**TG 16:1_18:1_26:1**

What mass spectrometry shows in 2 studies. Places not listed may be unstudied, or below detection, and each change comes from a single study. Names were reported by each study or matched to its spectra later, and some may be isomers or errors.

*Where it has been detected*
  ear skin (Mus musculus) — 1 study
  mPDAC1 cells (Mus musculus) — 1 study
  pancreatic cancer cells (Mus musculus) — 1 study

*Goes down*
  lipid-depleted vs lipid-replete serum, in RPMI [KrasG12D; Trp53-null mouse pancreatic ductal adenocarcinoma cells (mPDAC1) cultured in RPMI-1640]: 2.2-fold (n=3)
  lipid-depleted vs lipid-replete serum, in TIFM [KrasG12D; Trp53-null mouse pancreatic ductal adenocarcinoma cells (mPDAC1) cultured in TIFM]: 3.7-fold (n=3)
  arginine supplementation (1.149 mM) vs none, in TIFM with lipid-replete serum [KrasG12D; Trp53-null mouse pancreatic ductal adenocarcinoma cells (mPDAC1) cultured in TIFM supplemented with 1.149 mM arginine vs KrasG12D; Trp53-null mouse pancreatic ductal adenocarcinoma cells (mPDAC1) cultured in TIFM]: 4-fold (n=3)